yejF (Uncharacterized ABC transporter ATP-binding protein YejF), Escherichia coli

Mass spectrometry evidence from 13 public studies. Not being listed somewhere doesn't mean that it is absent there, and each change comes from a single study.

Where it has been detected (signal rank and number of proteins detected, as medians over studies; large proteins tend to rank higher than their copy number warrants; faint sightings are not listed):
- biofilm; no. 800 of 2400 (1 study)
- cultured cells; no. 1300 of 2200 (6 studies, 1200 to 1500)

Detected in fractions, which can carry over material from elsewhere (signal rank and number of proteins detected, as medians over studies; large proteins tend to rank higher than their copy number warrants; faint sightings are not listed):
- cultured cells, membrane vesicles, gradient fraction 4; no. 550 of 2000 (1 study)
- cultured cells, membrane vesicles, gradient fraction 5; no. 590 of 2000 (1 study)
- cultured cells, protein aggregates; no. 650 of 2400 (1 study)

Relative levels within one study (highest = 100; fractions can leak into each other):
- fractions of cultured cells: membrane vesicles, gradient fraction 4 100, membrane vesicles, gradient fraction 3 91, membrane vesicles, gradient fraction 5 83, membrane vesicles, gradient fraction 6 75, down to membrane vesicles, gradient fraction 8 52
- fractions of cultured cells: Tris/Triton X-100-soluble fraction 100

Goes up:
- relA spoT double mutant vs wild type, in Escherichia coli MG1655 cultures grown to mid-log phase: 3-fold (n=3)
- lon E240K suppressor vs rnpA49 parent, both at 30 C, in Escherichia coli K-12 MG1655 cultures: 1.4-fold (n=2)
- stationary phase (22 h) vs exponential phase (3 h), in Escherichia coli BLR(DE3) cells grown in Luria Bertani broth: 6.9-fold (n=5)

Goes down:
- norvaline added vs no addition, editing-deficient IleRS, in Escherichia coli K-12 cells: quantified only in ed blank (n=4)
- miaA deletion vs wild type, in extraintestinal pathogenic Escherichia coli strain UTI89 grown in LB to mid-log phase: 1.8-fold (n=3)

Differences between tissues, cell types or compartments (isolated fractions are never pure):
- Tris/Triton X-100-soluble fraction vs Tris-soluble fraction, in Escherichia coli K-12 MG1655 cells grown in LB to early stationary phase: quantified only in Triton-soluble (n=3)